# IMMT MICOS complex subunit MIC60, Oryctolagus cuniculus

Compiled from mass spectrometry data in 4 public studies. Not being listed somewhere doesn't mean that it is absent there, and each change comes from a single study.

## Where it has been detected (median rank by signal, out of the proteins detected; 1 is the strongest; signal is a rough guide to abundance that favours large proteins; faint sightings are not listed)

* heart left ventricle  rank 85 of 4300 (1 study)
* liver  rank 500 of 800 (2 studies, 500 to 510)

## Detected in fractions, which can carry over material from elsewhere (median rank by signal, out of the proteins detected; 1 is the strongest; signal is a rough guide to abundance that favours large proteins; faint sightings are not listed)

* sperm, membranes  rank 180 of 680 (1 study)